Gallus gallus ARFIP2 – ADP ribosylation factor interacting protein 2 [A0A1D5NTS9]

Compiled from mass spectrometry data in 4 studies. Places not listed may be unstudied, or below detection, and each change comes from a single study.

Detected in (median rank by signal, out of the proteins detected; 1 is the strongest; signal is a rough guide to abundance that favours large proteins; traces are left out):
* DT40 cells  rank 2400 of 6100 (1 study)
* brain  rank 2600 of 6300 (1 study)
* bursa of Fabricius (Gallus gallus with Reticuloendotheliosis virus)  rank 3300 of 5600 (1 study)

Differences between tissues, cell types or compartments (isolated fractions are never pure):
* Gallus gallus embryo cells; migrasomes (collagen) vs cell body: 1.8-fold lower (n=3)